**Slc25a11, Mitochondrial 2-oxoglutarate/malate carrier protein, Mus musculus (entries 1 to 262 of 525)**

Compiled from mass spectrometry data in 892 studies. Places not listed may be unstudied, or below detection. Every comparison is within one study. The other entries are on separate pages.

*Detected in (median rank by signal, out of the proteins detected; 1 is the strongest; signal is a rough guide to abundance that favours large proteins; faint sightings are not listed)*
- quadriceps muscle — #96 of 3100 (3 studies, 75 to 290)
- left atrium — #140 of 5300 (2 studies, 120 to 170)
- hippocampal graft (Homo sapiens with Mus musculus) — #170 of 7600 (1 study)
- right atrium — #150 of 5500 (2 studies, 120 to 190)
- gastric epithelial cells — #140 of 4400 (1 study)
- cardiomyocytes — #88 of 1600 (4 studies, 45 to 140)
- heart — #130 of 3300 (40 studies, middle half 110 to 190)
- right ventricle — #170 of 4800 (4 studies, 110 to 270)
- left ventricle — #180 of 4600 (7 studies, 65 to 300)
- corpus callosum — #190 of 5100 (2 studies, 130 to 260)
- brainstem — #200 of 5000 (2 studies, 140 to 260)
- heart infarct border zone — #160 of 2900 (1 study)
- spinal cord stem cell cultures — #210 of 4900 (1 study)
- kidney tubules — #250 of 6100 (2 studies, 190 to 320)
- cultured hippocampal neurons — #220 of 4400 (1 study)
- tibialis anterior muscle — #150 of 1900 (4 studies, 130 to 260)
- extensor digitorum longus muscle — #200 of 3400 (2 studies, 180 to 220)
- triceps brachii muscle — #150 of 2000 (1 study)
- thalamus — #250 of 5200 (2 studies, 220 to 280)
- adipose tissue — #280 of 6500 (1 study)
- heart left ventricle — #180 of 2500 (8 studies, middle half 150 to 200)
- glomeruli — #370 of 9700 (1 study)
- skeletal muscle fibers — #140 of 1500 (3 studies, 82 to 240)
- soleus muscle — #200 of 2700 (9 studies, middle half 160 to 230)
- cortical cultures — #250 of 4200 (1 study)
- gastrocnemius muscle — #200 of 2700 (7 studies, 120 to 270)
- circle of Willis — #260 of 4000 (1 study)
- muscle — #250 of 3500 (3 studies, 190 to 360)
- splenic red pulp macrophages — #340 of 6400 (1 study)
- striatum — #290 of 4700 (11 studies, middle half 260 to 360)
- cortical cultures (Mus musculus with Human alphaherpesvirus 1) — #290 of 4100 (1 study)
- hypothalamus — #290 of 3900 (9 studies, middle half 180 to 320)
- alveolar type 2 cells — #290 of 3700 (1 study)
- cardiac outflow tract — #380 of 6200 (1 study)
- skeletal muscle — #260 of 3000 (18 studies, middle half 200 to 340)
- brown adipose tissue — #300 of 3800 (12 studies, middle half 250 to 350)
- hippocampus — #320 of 4100 (49 studies, middle half 230 to 380)
- cortex — #290 of 3400 (4 studies, 200 to 600)
- prefrontal cortex — #380 of 5600 (4 studies, 280 to 720)
- kidney — #350 of 4600 (29 studies, middle half 280 to 420)
- olfactory bulb — #310 of 3600 (3 studies, 240 to 410)
- hippocampal neurons — #450 of 7300 (2 studies, 300 to 600)
- neural retina — #420 of 6200 (2 studies, 350 to 490)
- spleen B cells — #420 of 5900 (2 studies, 380 to 450)
- small mesenteric artery — #180 of 1100 (1 study)
- primary neurons — #390 of 5000 (2 studies, 320 to 450)
- spinal cord macrophages — #500 of 8400 (1 study)
- retina — #310 of 3000 (16 studies, middle half 190 to 410)
- muscle-tendon junction — #330 of 3400 (1 study)
- frontal cortex — #370 of 4200 (3 studies, 310 to 1200)
- motor cortex — #260 of 2100 (1 study)
- forebrain excitatory neurons — #390 of 4700 (1 study)
- brain — #380 of 4400 (45 studies, middle half 230 to 540)
- kidney glomerulus — #540 of 8800 (1 study)
- cultured microglia — #490 of 7000 (1 study)
- mixed forebrain culture — #340 of 3300 (1 study)
- alveolar macrophages — #380 of 4000 (1 study)
- large intestine — #510 of 7300 (1 study)
- caudate putamen — #230 of 1500 (1 study)
- thoracic aorta — #540 of 7900 (1 study)
- proximal colon — #470 of 5900 (1 study)
- spinal cord — #350 of 3300 (4 studies, 230 to 720)
- medial forebrain bundle — #240 of 1500 (1 study)
- medial prefrontal cortex — #300 of 2400 (1 study)
- distal colon — #480 of 6000 (1 study)
- immortalized macrophages — #380 of 3400 (2 studies, 210 to 540)
- cerebellum — #380 of 3400 (13 studies, middle half 300 to 560)
- preosteoclasts — #480 of 5600 (1 study)
- hippocampal slice culture — #270 of 1800 (1 study)
- ventral mesencephalon — #250 of 1500 (1 study)
- C2C12 myotubes — #410 of 3700 (4 studies, 270 to 830)
- Y1 cells — #390 of 3400 (1 study)
- intestinal smooth muscle — #210 of 960 (1 study)
- microglia — #520 of 5600 (10 studies, middle half 330 to 1300)
- intestinal epithelial cells — #600 of 7300 (1 study)
- natural killer cells — #470 of 4600 (2 studies, 430 to 520)
- gonadal white adipocytes — #620 of 7600 (1 study)
- liver-recruited macrophages — #490 of 4600 (1 study)
- stomach — #630 of 7700 (3 studies, 380 to 700)
- hepatocytes — #510 of 4900 (4 studies, 260 to 850)
- small intestine epithelium — #480 of 4200 (2 studies, 440 to 510)
- Purkinje cells — #380 of 2600 (1 study)
- intestinal villus — #240 of 1000 (1 study)
- EpH4 cells — #320 of 1800 (1 study)
- cerebral cortex — #510 of 4400 (16 studies, middle half 300 to 700)
- peritoneal mast cells — #530 of 4700 (1 study)
- MIN6 cells — #580 of 5600 (2 studies, 460 to 700)
- J774A.1 cells — #600 of 5900 (1 study)
- brain endothelial cells — #480 of 3700 (6 studies, 340 to 640)
- flexor digitorum brevis muscle — #320 of 1700 (1 study)
- cortical neurons — #570 of 4900 (9 studies, middle half 450 to 970)
- dorsal root ganglion — #730 of 7900 (3 studies, 640 to 860)
- subcutaneous white adipose tissue — #650 of 6100 (3 studies, 630 to 860)
- gonadal adipose tissue — #660 of 6400 (1 study)
- activated B cells — #740 of 7800 (2 studies, 690 to 790)
- thymus — #740 of 7800 (3 studies, 570 to 1100)
- ventral tegmental area — #480 of 3200 (1 study)
- γδT17 cells — #680 of 6100 (1 study)
- cortico-hippocampal neurons — #540 of 3800 (1 study)
- peritoneal macrophages — #720 of 6800 (1 study)
- intestinal crypt (Paneth cell-enriched) — #280 of 1000 (1 study)
- bone marrow — #610 of 4400 (4 studies, 470 to 910)
- nucleus accumbens — #380 of 1700 (4 studies, 290 to 830)
- diaphragm — #720 of 6100 (1 study)
- submandibular gland — #570 of 3900 (1 study)
- hippocampal CA pyramidal cell layer — #570 of 3800 (1 study)
- ovary — #770 of 6900 (2 studies, 690 to 850)
- C2C12 cells — #730 of 6100 (2 studies, 630 to 820)
- spleen — #740 of 6300 (12 studies, middle half 520 to 1100)
- mesangial cells — #550 of 3500 (1 study)
- spinal cord neural stem cells — #690 of 5400 (1 study)
- T cells — #670 of 5100 (4 studies, 380 to 1800)
- cortical astrocytes — #760 of 6500 (1 study)
- paw skin — #780 of 6900 (2 studies, 770 to 800)
- rectus femoris muscle — #490 of 2700 (1 study)
- IMG microglial cells — #830 of 7700 (2 studies, 580 to 1100)
- Hoxb8-derived macrophages — #680 of 5100 (2 studies, 540 to 820)
- lymph node fibroblastic reticular cells — #500 of 2800 (1 study)
- reprogrammed hepatocytes — #590 of 3800 (1 study)
- Th17 cells — #650 of 4600 (2 studies, 620 to 680)
- blood basophils — #580 of 3700 (1 study)
- back skin — #580 of 3600 (1 study)
- tendon — #590 of 3600 (1 study)
- pancreatic islets — #740 of 5500 (7 studies, 280 to 1300)
- cerebral microvessels — #480 of 2300 (1 study)
- forebrain — #680 of 4700 (2 studies, 400 to 960)
- aortic root — #500 of 2400 (1 study)
- inhibitory forebrain neurons — #620 of 3800 (1 study)
- marginal zone B cells — #710 of 4900 (1 study)
- bone marrow-derived macrophages — #610 of 3600 (13 studies, middle half 510 to 900)
- splenic marginal zone B cells — #720 of 4900 (1 study)
- pancreas — #860 of 7000 (3 studies, 610 to 950)
- induced regulatory T cells — #640 of 3800 (1 study)
- naive CD8+ T cells — #720 of 4700 (2 studies, 500 to 940)
- bone marrow-derived dendritic cells — #560 of 2900 (2 studies, 560 to 570)
- osteoclasts — #620 of 3400 (1 study)
- liver — #710 of 4500 (94 studies, middle half 570 to 900)
- CD4+ T cells — #860 of 6600 (8 studies, middle half 680 to 1000)
- lacrimal gland — #410 of 1500 (1 study)
- MEF cells — #780 of 5100 (1 study)
- colon epithelium (Mus musculus with Citrobacter rodentium) — #860 of 6300 (1 study)
- tenocytes — #860 of 6200 (1 study)
- RAW264.7 cells (Mus musculus with Streptococcus suis) — #580 of 2800 (1 study)
- bone marrow-derived dendritic cells (Mus musculus with Murine coronavirus) — #560 of 2600 (1 study)
- dentate gyrus granule cell layer — #680 of 3700 (1 study)
- N9 microglia — #890 of 6300 (1 study)
- bone marrow-derived macrophages (Mus musculus with Mycobacterium avium) — #520 of 2100 (1 study)
- leukemia stem cells — #880 of 6100 (2 studies, 770 to 980)
- forepaw — #660 of 3500 (1 study)
- naive CD4+ T cells — #660 of 3500 (4 studies, 350 to 930)
- bone marrow neutrophils — #700 of 3700 (4 studies, 360 to 840)
- lung — #820 of 5000 (21 studies, middle half 620 to 1200)
- synovial fluid cells — #650 of 3100 (1 study)
- kidney (Mus musculus with Mouse kidney parvovirus) — #530 of 2100 (1 study)
- activated CD4+ T cells — #790 of 4600 (2 studies, 710 to 880)
- macrophages — #870 of 5500 (2 studies, 380 to 1400)
- RAW264.7 cells — #820 of 4900 (5 studies, 610 to 1100)
- jejunum — #800 of 4500 (4 studies, 410 to 1400)
- colon — #700 of 3400 (11 studies, middle half 660 to 990)
- dorsal root ganglion macrophages — #510 of 1900 (1 study)
- lung tumor — #850 of 5000 (2 studies, 780 to 920)
- bEnd.3 cells — #880 of 5300 (2 studies, 820 to 950)
- glomerular endothelial cells — #770 of 4000 (1 study)
- pancreatic epithelial cells — #900 of 5400 (1 study)
- small intestine — #890 of 5200 (3 studies, 440 to 1600)
- subcutaneous adipose tissue — #980 of 6200 (2 studies, 870 to 1100)
- cone photoreceptors — #420 of 1100 (1 study)
- B cells — #980 of 6000 (3 studies, 460 to 2300)
- Neuro-2a cells — #910 of 5200 (4 studies, 780 to 1100)
- hematopoietic progenitor cells — #1000 of 6600 (1 study)
- intestinal organoids — #860 of 4600 (3 studies, 530 to 1500)
- epididymal white adipose tissue — #950 of 5500 (4 studies, 810 to 1100)
- ileum — #800 of 3800 (2 studies, 630 to 970)
- NSC-34 cells — #1000 of 6300 (1 study)
- AML cells — #970 of 5600 (1 study)
- glomerulus — #840 of 4200 (5 studies, 290 to 2500)
- pulmonary artery smooth muscle cells — #610 of 2200 (1 study)
- granulosa cells — #740 of 3200 (1 study)
- fibroblasts — #1000 of 6400 (2 studies, 870 to 1200)
- BMA3.1A7 cells — #980 of 5500 (1 study)
- prostate — #730 of 3100 (2 studies, 730 to 740)
- calvarial osteoblasts — #930 of 4800 (1 study)
- embryonic heart ventricle — #300 of 500 (1 study)
- aorta — #800 of 3600 (5 studies, 420 to 1700)
- visceral adipose tissue — #1100 of 6300 (2 studies, 990 to 1200)
- colon (Mus musculus with Citrobacter rodentium) — #930 of 4700 (1 study)
- embryonic fibroblasts — #980 of 5300 (24 studies, middle half 830 to 1600)
- lung neutrophils — #870 of 4000 (2 studies, 800 to 930)
- NCU10K cells — #830 of 3600 (1 study)
- T-cell blasts — #900 of 4100 (1 study)
- cytotoxic T cells — #1100 of 6600 (5 studies, 920 to 2000)
- superior mesenteric artery — #700 of 2400 (1 study)
- embryonic cerebral cortex — #1100 of 6200 (2 studies, 620 to 1600)
- BV-2 cells — #1100 of 6100 (4 studies, 820 to 2300)
- CD8+ T cells — #1100 of 6500 (15 studies, middle half 790 to 1400)
- liver endothelial cells — #910 of 4100 (1 study)
- podocytes — #1100 of 5500 (2 studies, 620 to 1500)
- somites — #1300 of 7500 (1 study)
- sperm — #940 of 4200 (3 studies, 480 to 940)
- calvaria — #980 of 4600 (1 study)
- neuroblastoma tumor — #1300 of 8200 (2 studies, 630 to 2000)
- LM3 cells — #1100 of 5800 (1 study)
- Paneth cells — #990 of 4600 (1 study)
- anterior presomitic mesoderm — #1300 of 7500 (1 study)
- heart endothelial cells — #420 of 820 (1 study)
- Paneth cells (Mus musculus with Salmonella enterica) — #1000 of 4600 (1 study)
- small cell lung cancer cells — #1100 of 5700 (1 study)
- type II pneumocytes — #590 of 1600 (1 study)
- astrocytes — #1200 of 6800 (2 studies, 1200 to 1300)
- AML12 cells — #960 of 4100 (3 studies, 920 to 1800)
- hepatoma cells — #1400 of 8600 (1 study)
- muscle stem cells — #1200 of 5900 (2 studies, 940 to 1400)
- pelvis — #1200 of 6100 (1 study)
- CGR8 cells — #1200 of 6000 (1 study)
- cecum — #1000 of 4200 (1 study)
- lung fibroblasts — #1300 of 7100 (1 study)
- dentate gyrus — #970 of 3800 (2 studies, 540 to 1400)
- mast cells — #1300 of 6600 (1 study)
- GT1-7 cells — #960 of 3700 (1 study)
- Ba/F3 cells — #1100 of 4900 (3 studies, 1000 to 1100)
- lens — #880 of 3100 (2 studies, 870 to 900)
- intestine — #1200 of 6000 (4 studies, 940 to 1900)
- bone marrow monocytes — #1000 of 4100 (1 study)
- splenic CD4+ T cells — #660 of 1700 (1 study)
- lymph node T cells — #1400 of 7000 (1 study)
- cancer-associated fibroblasts — #1200 of 5500 (1 study)
- sublingual gland — #1000 of 3900 (1 study)
- sciatic nerve — #1300 of 6400 (5 studies, 1000 to 1400)
- activated splenocytes — #1200 of 5000 (1 study)
- cortical GFP-negative cells — #1100 of 3900 (2 studies, 790 to 1300)
- blood progenitor cells — #1500 of 8300 (1 study)
- MutuDC cells — #1400 of 6400 (1 study)
- cornea — #540 of 1000 (2 studies, 460 to 620)
- blood myeloid cells — #1300 of 6000 (1 study)
- cortical thymic epithelial cells — #920 of 2900 (1 study)
- cornea (Mus musculus with Homo sapiens) — #490 of 830 (1 study)
- back skin dermis — #740 of 1900 (1 study)
- B16 cells — #1300 of 5600 (1 study)
- posterior presomitic mesoderm — #1500 of 7400 (1 study)
- primary hepatocytes — #1200 of 4900 (2 studies, 490 to 2000)
- suprachiasmatic nucleus — #690 of 1500 (1 study)
- trachea — #640 of 1300 (1 study)
- LLC cells — #1300 of 5500 (1 study)
- forearm bone — #1500 of 6400 (1 study)
- cecal submucosal edema — #840 of 2100 (1 study)
- primary myoblasts — #1300 of 5000 (2 studies, 1000 to 1600)
- immortalized bone marrow-derived macrophages — #1400 of 5700 (2 studies, 760 to 2100)
- nucleus pulposus — #1200 of 4300 (1 study)
- peritoneal exudate cells — #1300 of 4700 (1 study)
- muscle satellite cells — #1000 of 2700 (1 study)
- 3T3-L1 adipocytes — #1100 of 3000 (1 study)
- NIH-3T3 cells — #1300 of 4600 (6 studies, 600 to 1900)
- Th2 cells — #1700 of 7200 (2 studies, 1400 to 2000)
- hematopoietic stem cells — #770 of 1500 (3 studies, 250 to 860)
- gastruloids — #1400 of 5000 (1 study)
- ear dermis — #880 of 2000 (1 study)
- activated T cells — #960 of 2300 (1 study)
- spleen T cells — #1200 of 3300 (1 study)
- lung adenocarcinoma cells — #1500 of 5500 (1 study)
- skin — #1100 of 2600 (4 studies, 810 to 1600)
- pericytes — #1500 of 5000 (1 study)
- head — #1600 of 5800 (1 study)